Caenorhabditis elegans hda-1, Histone deacetylase 1

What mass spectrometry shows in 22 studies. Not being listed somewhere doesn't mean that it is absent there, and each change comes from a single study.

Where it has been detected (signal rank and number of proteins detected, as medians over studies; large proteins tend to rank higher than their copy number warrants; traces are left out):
• embryo — #760 of 1900 (1 study)
• whole animal — #1700 of 5000 (3 studies, 1500 to 1800)
• L4 larva — #1900 of 6000 (1 study)
• whole body — #1900 of 5100 (7 studies, 900 to 3300)
• dauer larva — #1600 of 3100 (1 study)
• whole organism — #2000 of 4500 (5 studies, 1100 to 2300)
• young adult — #2200 of 5200 (2 studies, 1600 to 2700)
• larva — #2100 of 3300 (1 study)

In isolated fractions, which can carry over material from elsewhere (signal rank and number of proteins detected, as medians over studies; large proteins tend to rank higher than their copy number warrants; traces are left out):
• whole-animal lysate, insoluble fraction — #600 of 2700 (1 study)
• whole-animal lysate, soluble fraction — #820 of 4000 (1 study)
• whole animal, insoluble fraction — #1100 of 3900 (1 study)
• L4 larva, mitochondria — #1600 of 5900 (1 study)

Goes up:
• day 6 vs day 0, wild type — insoluble protein aggregates from Caenorhabditis elegans — 2.6x (n=3)
• ufd-3 mutant vs wild type — whole Caenorhabditis elegans worms — 1.7x (n=3)
• added Sip1 vs no added chaperone — insoluble fraction of lysate from non-synchronized hsp-17 deletion Caenorhabditis elegans heated at 37 °C — 1.7x (n=4)
• adult day 12 vs adult day 2, both control RNAi — whole adult Caenorhabditis elegans worms fed E. coli HT115 — 1.6x (n=5)
• cisplatin (300 ug/ml, 6 h) vs untreated, in sek-1 mutants — 1-day-old adult Caenorhabditis elegans sek-1 mutant worms — 1.3x (n=4)

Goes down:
• added Sip1 vs no added chaperone — soluble fraction of lysate from non-synchronized hsp-17 deletion Caenorhabditis elegans heated at 37 °C — 1.6x (n=4)

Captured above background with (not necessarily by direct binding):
• anti-Lys48-linked polyubiquitin IP vs anti-FLAG control IP — immunoprecipitates from wild-type Caenorhabditis elegans at day 5 of adulthood — 14x (n=3)
• Sip1 pull-down vs pre-immune serum control, at 20 °C — antiserum co-immunoprecipitations from lysate of mixed-stage Caenorhabditis elegans worms — 2.4x (n=3)
• Sip1 pull-down vs pre-immune serum control, at 37 °C — antiserum co-immunoprecipitations from lysate of mixed-stage Caenorhabditis elegans worms — quantified only in Sip1 37 °C (n=3)
• Hsp16.2 pull-down vs pre-immune serum control, at 37 °C — antiserum co-immunoprecipitations from lysate of mixed-stage Caenorhabditis elegans worms — quantified only in Hsp16.2 37 °C (n=3)

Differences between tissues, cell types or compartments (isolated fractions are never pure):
• gonad vs intestine, tissue pooled from five worms — Caenorhabditis elegans — 2.2x higher (n=4)